Title: Spermidine synthase (CNAG_03476), Cryptococcus neoformans

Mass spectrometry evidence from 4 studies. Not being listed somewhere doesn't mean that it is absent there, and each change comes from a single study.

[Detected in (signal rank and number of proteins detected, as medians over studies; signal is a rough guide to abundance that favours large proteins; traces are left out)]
- cultured cells	no. 210 of 2700 (3 studies, 140 to 280)

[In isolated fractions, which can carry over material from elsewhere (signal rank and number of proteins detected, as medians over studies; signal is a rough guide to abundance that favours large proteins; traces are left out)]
- cultured cells, cytoplasm	no. 69 of 820 (1 study)

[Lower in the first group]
- DMEM at 37°C and 5% CO2 vs YPD at 30°C, wild type — Cryptococcus neoformans KN99 cells — 1.9x (n=4)